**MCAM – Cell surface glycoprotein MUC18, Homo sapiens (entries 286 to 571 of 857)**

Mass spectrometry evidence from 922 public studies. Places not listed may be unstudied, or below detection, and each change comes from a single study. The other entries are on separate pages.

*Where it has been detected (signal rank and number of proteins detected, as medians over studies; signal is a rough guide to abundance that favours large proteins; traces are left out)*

keratinocytes: #1900 of 4400 (2 studies, 1000 to 2700)
spleen: #1600 of 3200 (1 study)
liver: #1900 of 4700 (5 studies, 710 to 3100)
oral squamous cell carcinoma: #1900 of 4600 (1 study)
U251 cells: #2100 of 5400 (3 studies, 1100 to 2500)
H4 cells: #2100 of 5100 (1 study)
SW480 cells: #2500 of 7400 (6 studies, 680 to 3600)
bronchial epithelial cells (Homo sapiens with Severe acute respiratory syndrome-related coronavirus): #2100 of 5400 (1 study)
HFFF-TERT fibroblasts (Homo sapiens with human cytomegalovirus): #2200 of 5800 (1 study)
bronchial epithelial cells (Homo sapiens with Severe acute respiratory syndrome coronavirus 2): #2100 of 5400 (1 study)
neuroblastoma cells: #1800 of 3800 (1 study)
iPSC-derived cardiomyocytes: #2300 of 6000 (5 studies, 760 to 3600)
ACHN cells: #1700 of 3400 (1 study)
head and neck squamous cell carcinoma tumor: #2800 of 9200 (1 study)
iPSC-derived midbrain dopaminergic neurons: #2400 of 6800 (2 studies, 1300 to 3600)
glioblastoma tumor: #1700 of 3100 (1 study)
fibroblasts (Homo sapiens with Human betaherpesvirus 5): #2500 of 6900 (1 study)
colorectal adenoma: #2100 of 5200 (2 studies, 2100 to 2200)
Purkinje cells: #1700 of 3400 (1 study)
kidney cortex: #2000 of 4600 (2 studies, 1900 to 2200)
dermal fibroblasts: #2300 of 5800 (5 studies, 480 to 3500)
Burkitt lymphoma tumor: #2100 of 4900 (1 study)
myoblasts (Homo sapiens with Zika virus): #1800 of 3300 (1 study)
DAOY cells: #2400 of 5900 (2 studies, 2300 to 2500)
cerebral organoids: #2400 of 5700 (6 studies, 950 to 2900)
MD55A3 cells: #2700 of 7700 (1 study)
frontal cortex: #1900 of 3700 (5 studies, 970 to 3300)
MCF10A cells: #2700 of 7500 (2 studies, 2300 to 3100)
skeletal muscle fibers: #1500 of 2200 (1 study)
OVCAR-8 cells: #2400 of 6000 (3 studies, 820 to 2900)
brain: #2300 of 5100 (3 studies, 1000 to 2500)
pancreatic islets: #2400 of 5800 (2 studies, 1800 to 3000)
D283 Med cells: #3100 of 9600 (1 study)
medulla oblongata: #1700 of 2900 (1 study)
myoblasts: #1900 of 3400 (1 study)
foreskin fibroblasts: #2700 of 7200 (1 study)
MDA-MB-231-LM2 cells: #2400 of 5600 (1 study)
Caco-2 cells (Homo sapiens with Severe acute respiratory syndrome coronavirus 2): #2600 of 6300 (2 studies, 1500 to 3700)
ovarian tumor: #2800 of 7300 (3 studies, 2600 to 2800)
adipose-derived stem cells: #1800 of 3100 (1 study)
pleura: #2400 of 5500 (1 study)
AC16 cells (Homo sapiens with Severe acute respiratory syndrome coronavirus 2): #2200 of 4400 (1 study)
RD cells: #2900 of 7700 (2 studies, 2400 to 3300)
soleus muscle: #2000 of 3600 (1 study)
HepG2 cells: #2800 of 7400 (14 studies, middle half 2000 to 3500)
RPTEC/TERT1 cells: #2100 of 4000 (1 study)
pelvis: #2400 of 5400 (1 study)
bone marrow mesenchymal stem cells: #2500 of 5500 (2 studies, 2200 to 2700)
exocrine pancreas: #2700 of 6700 (1 study)
AC16 cells: #2700 of 6500 (2 studies, 1800 to 3600)
NCI-H1975 cells: #2500 of 5500 (2 studies, 1900 to 3000)
SK-OV-3 cells: #2300 of 4900 (1 study)
SH-SY5Y cells: #3200 of 8900 (6 studies, 2500 to 6300)
temporal cortex: #2400 of 4800 (2 studies, 2300 to 2400)
HEK293T cells: #2900 of 7300 (16 studies, middle half 2600 to 4000)
SK-N-BE(2) cells: #2700 of 6600 (2 studies, 1200 to 4300)
diffuse intrinsic pontine glioma cells: #1700 of 2600 (1 study)
NIH:OVCAR-3 cells: #2400 of 4900 (1 study)
ChiPS4 cells: #2200 of 3900 (1 study)
VCaP cells: #2900 of 7100 (1 study)
bronchial epithelial cells: #2400 of 4600 (2 studies, 2200 to 2500)
NCI-H660 cells: #3400 of 9500 (1 study)
PNT1A cells: #2600 of 5300 (1 study)
medulloblastoma: #3100 of 7700 (2 studies, 2600 to 3600)
vertebra: #2700 of 5700 (1 study)
LM3 cells: #2600 of 5300 (1 study)
GAMG cells: #3000 of 7000 (2 studies, 2300 to 3700)
cardiac microtissues: #1900 of 2800 (1 study)
NCI-H838 cells: #2000 of 3100 (1 study)
neural stem cells: #3300 of 8400 (2 studies, 2200 to 4500)
K562 cells: #2900 of 6200 (13 studies, middle half 2300 to 3200)
gastric cancer cell lines: #3100 of 7500 (1 study)
SF188 cells: #1900 of 2800 (1 study)
pancreatic stroma: #2700 of 5300 (1 study)
Huh7 cells: #3200 of 7600 (7 studies, 1000 to 4300)
jejunal mucosa: #2900 of 6400 (1 study)
pelvis bone marrow: #2700 of 5500 (1 study)
brain organoids (Homo sapiens with Oropouche virus): #2700 of 5200 (1 study)
HCT116 cells: #3000 of 6700 (16 studies, middle half 2400 to 3500)
rectal cancer: #2400 of 4000 (1 study)
SW620 cells: #3200 of 7200 (2 studies, 2000 to 4300)
OVSAHO cells: #2700 of 5000 (1 study)
BLM cells: #3300 of 7700 (1 study)
NT2-D1 cells: #2700 of 4800 (1 study)
middle temporal gyrus: #2200 of 3200 (1 study)
HFF-1 cells: #2800 of 5400 (3 studies, 1800 to 2900)
SiHa cells (Homo sapiens with Human papillomavirus type 16): #2400 of 3900 (1 study)
LP-1 cells: #3500 of 8100 (1 study)
sensorimotor cortex: #2200 of 3200 (1 study)
iPSC-derived neuronal cells: #3400 of 7600 (1 study)
TT cells: #3500 of 8100 (1 study)
OVCAR-3 cells: #3600 of 8700 (2 studies, 2800 to 4500)
HAP1 cells: #3300 of 7100 (9 studies, middle half 3000 to 3800)
embryoid bodies: #3300 of 7200 (1 study)
parietal cortex: #2400 of 3700 (1 study)
ABC-1 cells: #2300 of 3300 (1 study)
QBI-293 cells: #3300 of 7000 (1 study)
kidney organoids: #2300 of 3400 (1 study)
CD4+ T cells: #3500 of 7700 (1 study)
Huh7 cells (Homo sapiens with Severe acute respiratory syndrome coronavirus 2): #3100 of 5900 (2 studies, 2300 to 3900)
HEK293A cells: #2700 of 4400 (1 study)
limbal epithelial stem cells: #2600 of 4100 (1 study)
medulloblastoma tumor: #3700 of 8300 (1 study)
MCF-7 cells: #3600 of 7800 (5 studies, 2000 to 5700)
telencephalic organoids: #3100 of 5900 (1 study)
LPS141 cells: #3300 of 6600 (1 study)
premotor cortex: #2500 of 3700 (1 study)
T-ALL cells: #3600 of 7500 (1 study)
SU.86.86 cells: #3700 of 7900 (1 study)
293T cells (Homo sapiens with Severe acute respiratory syndrome coronavirus 2): #3600 of 7600 (1 study)
293T cells: #3600 of 7600 (1 study)
HEK293 cells: #3600 of 7200 (22 studies, middle half 3100 to 4500)
temporal lobe: #2600 of 3800 (1 study)
pancreas: #3400 of 6400 (2 studies, 2900 to 3800)
occipital cortex: #2600 of 3800 (1 study)
HUVEC-CS cells: #3300 of 5900 (1 study)
embryonic stem cells: #3900 of 8100 (4 studies, 2400 to 5200)
iPSC-derived neurons: #3800 of 7500 (4 studies, 2800 to 4700)
Calu-3 cells: #3700 of 7400 (2 studies, 3500 to 4000)
mesenchymal stem cells: #3600 of 6800 (3 studies, 1500 to 4100)
choroid plexus organoids: #3500 of 6300 (1 study)
U-87 MG cells: #3300 of 5700 (2 studies, 1800 to 4800)
blastocyst: #3400 of 5800 (1 study)
kidney tubules: #3200 of 5000 (1 study)
neural progenitor cells: #3900 of 7500 (2 studies, 3400 to 4400)
HT-29 cells: #4300 of 9100 (3 studies, 2200 to 5000)
Huh7 xenograft tumor (Homo sapiens with Mus musculus): #3000 of 4400 (1 study)
SCC13 cells: #3000 of 4400 (1 study)
pluripotent stem cells: #3400 of 5600 (1 study)
N/TERT keratinocytes: #3100 of 4700 (1 study)
HFF-1 cells (Homo sapiens with Human betaherpesvirus 5): #3300 of 5100 (1 study)
MDA-MB-468 cells: #4400 of 8800 (2 studies, 3300 to 5400)
Flp-In T-REx 293 cells: #4300 of 8300 (1 study)
induced pluripotent stem cells: #4100 of 7700 (11 studies, middle half 3500 to 4700)
Caco-2 cells: #4000 of 7100 (2 studies, 3700 to 4300)
RS4;11 cells: #3600 of 5800 (1 study)
Ewing sarcoma xenograft tumors (Homo sapiens with Mus musculus): #3600 of 5600 (1 study)
exocrine pancreas parenchyma: #3700 of 5900 (1 study)
Merkel cell carcinoma xenograft tumor (Homo sapiens with Mus musculus): #5000 of 11000 (1 study)
AMO-1 cells: #3500 of 5300 (1 study)
A2780 cells: #3400 of 4900 (1 study)
Calu-3 cells (Homo sapiens with Severe acute respiratory syndrome coronavirus 2): #4200 of 7400 (3 studies, 3600 to 5100)
cancer cell lines: #4000 of 6600 (1 study)
anterior lens capsule: #3700 of 5500 (1 study)
HL-60 cells: #3800 of 5900 (1 study)
PANC-1 cells: #4300 of 7200 (4 studies, 3900 to 4900)
iPSC-derived dopaminergic neurons: #4700 of 8800 (1 study)
NB4 cells: #3900 of 6000 (1 study)
KCNR cells: #4700 of 8700 (1 study)
NCI-H929 cells: #4700 of 8500 (1 study)
Mast97 cells: #4800 of 8700 (1 study)
A549 cells: #4700 of 8400 (4 studies, 1300 to 5500)
ARPE-19 cells: #4700 of 8300 (1 study)
BE(2)-C cells: #4500 of 7400 (1 study)
T-REx-293 cells: #5000 of 8900 (1 study)
testis: #4000 of 5700 (1 study)
Huh7 cells (Homo sapiens with SARS coronavirus): #4300 of 6500 (1 study)
LS174T cells: #4200 of 6000 (1 study)
retinal pigment epithelium: #4600 of 7100 (1 study)
VL-17A cells: #4300 of 6100 (1 study)
1321N1 cells: #5700 of 11000 (1 study)
A549 cells (Homo sapiens with Influenza A virus): #5300 of 8800 (2 studies, 5100 to 5500)
LS180 cells: #6100 of 11000 (1 study)
valve interstitial cells: #5200 of 7600 (1 study)
lymphoma cell lines: #5800 of 9100 (1 study)
iPSC-derived macrophages: #6100 of 9100 (1 study)

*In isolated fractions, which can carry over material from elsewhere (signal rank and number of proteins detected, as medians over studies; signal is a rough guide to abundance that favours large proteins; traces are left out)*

HF-TERT fibroblasts, cell surface (Homo sapiens with human cytomegalovirus): #5 of 1700 (1 study)
PANC-1 cells, cell surface: #5 of 1400 (1 study)
SUP-B15 cells, cell surface: #9 of 2300 (1 study)
HFFF-TERT fibroblasts, cell surface: #20 of 1900 (2 studies, 12 to 27)
RS4;11 cells, cell surface: #24 of 2600 (1 study)
OVCAR-8 cells, cell surface: #19 of 1300 (1 study)
BEL-1 cells, cell surface: #31 of 2300 (1 study)
B-ALL cell lines, cell surface: #20 of 750 (1 study)
BJAB cells, cell surface: #28 of 940 (1 study)
N/TERT keratinocytes, cell surface: #53 of 2800 (1 study)
CD138+ myeloma plasma cells, cell surface: #20 of 330 (1 study)
umbilical vein endothelial cells, mitochondria: #69 of 2900 (1 study)
T128 cells, cell surface: #76 of 2800 (1 study)
OMM2.5 cells, extracellular vesicles: #61 of 1600 (1 study)
metastatic melanoma tissue, extracellular vesicles: #120 of 6000 (1 study)
carotid atherosclerotic plaque, extracellular vesicles: #57 of 980 (2 studies, 55 to 59)
SK-MEL-147 cells, extracellular vesicles: #44 of 500 (1 study)
adipocytes, extracellular vesicles: #64 of 920 (1 study)
HUVEC, extracellular matrix deposit: #90 of 1700 (1 study)
plasma cells, cell surface: #140 of 3500 (1 study)
lung microvascular endothelial cells, culture medium: #40 of 300 (1 study)
iPSC-derived astrocytes, extracellular vesicles (Homo sapiens with JC polyomavirus): #150 of 3600 (1 study)
TOM-1 cells, cell surface: #130 of 2300 (1 study)
iPSC-derived astrocytes, extracellular vesicles: #170 of 3600 (1 study)
fibroblasts, culture medium: #110 of 1300 (1 study)
cerebral cortex, microvessels: #250 of 6100 (1 study)
umbilical vein endothelial cells, mitochondria (Homo sapiens with Acinetobacter baumannii): #160 of 2600 (1 study)
SH-SY5Y cells, cell surface: #160 of 2300 (1 study)
endothelial cells, extracellular vesicles: #110 of 1100 (1 study)
MDA-MB-231 cells, cell surface: #74 of 450 (1 study)
skin fibroblasts, extracellular vesicles: #80 of 520 (1 study)
urine, extracellular vesicles: #200 of 2700 (3 studies, 140 to 340)
glioblastoma cells, mitochondria-associated membranes: #360 of 7500 (1 study)
SW480 cells, extracellular vesicles: #180 of 1600 (2 studies, 150 to 200)
appendix, lysosome-enriched fraction: #200 of 2100 (1 study)
cerebrospinal fluid, depleted of abundant proteins: #120 of 750 (3 studies, 110 to 160)
blood plasma, depleted of abundant proteins: #170 of 1300 (6 studies, 49 to 410)
adipocytes, mitochondria: #210 of 2000 (1 study)
K562 cells, lysosomes: #290 of 3700 (1 study)
MT-2 cells, extracellular vesicles (Homo sapiens with human T-lymphotropic virus 1): #120 of 570 (1 study)
U2OS cells, mitochondrial membranes: #300 of 3600 (1 study)
aortic valve, extracellular vesicles: #150 of 900 (1 study)
HUVEC, culture medium: #290 of 3100 (1 study)
blood serum, depleted of abundant proteins: #160 of 960 (4 studies, 140 to 230)
glioma cells, extracellular vesicles: #170 of 980 (1 study)
cerebrospinal fluid, bead-enriched fraction: #160 of 880 (1 study)
EBV B lymphoblastoid cells, cell surface: #290 of 2700 (1 study)
cardiac progenitor cells, extracellular vesicles: #180 of 960 (2 studies, 160 to 200)
pancreatic cancer cell lines, cell surface: #370 of 3600 (1 study)
Ewing sarcoma xenograft tumors, plasma membrane (Homo sapiens with Mus musculus): #280 of 1800 (1 study)
endometrial stromal cells, culture medium: #160 of 620 (1 study)
rhabdomyosarcoma cells, membranes: #430 of 4500 (1 study)
HaCaT cells, cell surface: #220 of 1100 (1 study)
pancreatic stellate cells, cell surface: #280 of 1800 (1 study)
MDA-MB-231 cells, extracellular vesicles: #290 of 1800 (6 studies, 48 to 540)
SEM cells, cell surface: #330 of 2400 (1 study)
MRC-5 cells, membranes: #360 of 2800 (1 study)
aorta, anion exchange late peak: #240 of 1200 (1 study)
ARPE-19 cells, early endosomes: #370 of 2600 (1 study)
aorta, anion exchange early peak: #250 of 1200 (1 study)
retina, RIPA buffer extract: #510 of 4600 (1 study)
SK-N-AS cells, plasma membrane: #520 of 4400 (1 study)
vascular smooth muscle cells, extracellular vesicles: #490 of 3900 (1 study)
omentum, extracellular matrix: #220 of 730 (1 study)
PANC-1 cells, culture medium: #320 of 1600 (3 studies, 140 to 390)
coronary artery endothelial cells, nucleus: #280 of 1200 (1 study)
U2OS cells, mitochondria-enriched membranes: #520 of 3900 (1 study)
stem cells from human exfoliated deciduous teeth, culture medium: #390 of 2100 (1 study)
neuroblastoma xenograft, plasma membrane: #560 of 4300 (1 study)
breast adipose tissue, extracellular vesicles: #410 of 2300 (1 study)
PC-3 cells, extracellular vesicles: #270 of 1000 (1 study)
myoblasts, membranes: #480 of 3000 (1 study)
aorta, whole extract: #310 of 1200 (1 study)
AMO-1 cells, cell surface: #470 of 2800 (2 studies, 420 to 530)
ARPE-19 cells, extracellular vesicles: #370 of 1700 (1 study)
glioblastoma cells, culture medium: #440 of 2300 (2 studies, 370 to 500)
HCT116 cells, membranes: #570 of 3800 (1 study)
primary NK cells, extracellular vesicles: #380 of 1700 (1 study)
brain microvascular endothelial cells, extracellular vesicles: #500 of 2900 (1 study)
aorta, heparin cation exchange peak: #420 of 1900 (1 study)
white matter, extracellular vesicles: #580 of 3500 (1 study)
iPSC-derived cardiomyocytes, culture medium: #400 of 1500 (1 study)
cerebrospinal fluid, extracellular vesicles: #360 of 1300 (1 study)
SW480 cells, culture medium: #740 of 5100 (1 study)
HepG2 cells, mitochondria: #430 of 1700 (1 study)
brain microvessels, microvessels: #420 of 1600 (1 study)
hippocampus, RIPA buffer extract: #730 of 4200 (1 study)
RPMI 8226 cells, cell surface: #720 of 3400 (1 study)
Expi293F cells, extracellular vesicles: #700 of 2900 (1 study)
trophectoderm stem cells, extracellular vesicles: #630 of 2300 (1 study)
myotubes, culture medium: #660 of 2500 (1 study)
MDA-MB-231 cells, culture medium: #710 of 2800 (2 studies, 670 to 750)
C91/PL cells, virions (Homo sapiens with Human T-lymphotropic virus 1): #610 of 2100 (1 study)
PC-3 cells, membranes: #910 of 4600 (1 study)
fibroblasts, organelles (Homo sapiens with Murine respirovirus): #1100 of 6700 (1 study)
fibroblasts, organelles: #1100 of 6700 (1 study)
glomerulus, cellular fraction: #680 of 2300 (1 study)
HT-29 cells, extracellular vesicles: #690 of 2300 (1 study)
SH-SY5Y cells, mitochondria: #790 of 3000 (1 study)
LAPC-4 cells, extracellular vesicles: #1100 of 5600 (1 study)
cancer-associated fibroblasts, culture medium: #1000 of 4100 (1 study)
K562 cells, lysosomal insoluble fraction: #950 of 3600 (1 study)
SH-SY5Y cells, plasma membrane: #1100 of 4600 (1 study)
MDA-MB-231 cells, membranes: #1100 of 4300 (1 study)
spinal cord, synaptoneurosomes: #1200 of 5500 (1 study)
IMR-90 cells, soluble fraction: #1500 of 7100 (1 study)
BEAS-2B cells, cytoplasm: #1100 of 3800 (1 study)
A549 cells, early endosomes (Homo sapiens with Influenza A virus): #1600 of 7400 (1 study)
colorectal cancer cell lines, culture medium: #1200 of 4100 (1 study)
angular gyrus, sarkosyl-insoluble fraction: #1800 of 7500 (1 study)
fibroblasts, nucleus (Homo sapiens with Murine respirovirus): #1900 of 6600 (1 study)
A549 cells, late endosomes (Homo sapiens with Influenza A virus): #2000 of 7200 (1 study)
fibroblasts, nucleus: #2000 of 6600 (1 study)

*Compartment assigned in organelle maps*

plasma membrane: U2OS cells, MRC-5 cells, HFFF2 cells, fibroblasts, HCC827 cells, U251 cells, HEK293 cells, SGBS adipocytes, SGBS preadipocytes, iNeurons, CFBE41o- cells, A549 cells

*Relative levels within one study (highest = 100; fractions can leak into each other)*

skin cancer cell lines 100, biliary tract cancer cell lines 71, soft tissue cancer cell lines 39, pleura cancer cell lines 37, down to stomach cancer cell lines 6
HBMEC/ciB cells plasma membrane 100, HBMEC/ciB cells crude membranes 61, hCMEC/D3 cells plasma membrane 27, hCMEC/D3 cells crude membranes 15
HCC1569 cells 100, HCC1187 cells 58, BT-549 cells 40, HCC70 cells 22, down to LCC2 cells 13
HCC1143 cells 100, MDA-MB-157 cells 61, HCC38 cells 50, SUM149PT cells 21, down to T47D cells 12
HCC2157 cells 100, MDA-MB-231 cells 66, HCC1599 cells 63, BT-549 cells 36, down to SUM185PE cells 24
liver sinusoidal endothelial cells 100, hepatic stellate cells 2, Kupffer cells 1